# 5566110 (Uncharacterized protein) in Aedes aegypti

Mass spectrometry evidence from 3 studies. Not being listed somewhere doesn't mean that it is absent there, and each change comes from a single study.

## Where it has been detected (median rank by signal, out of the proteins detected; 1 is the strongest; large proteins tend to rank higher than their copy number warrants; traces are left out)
  midgut; no. 180 of 2900 (1 study)
  larva; no. 170 of 860 (1 study)
  adult female; no. 180 of 450 (1 study)
  testis (Aedes aegypti with Wolbachia pipientis); no. 1200 of 2400 (1 study)

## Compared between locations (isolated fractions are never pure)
  early embryo vs testis, in Aedes aegypti: quantified only in testis (n=3)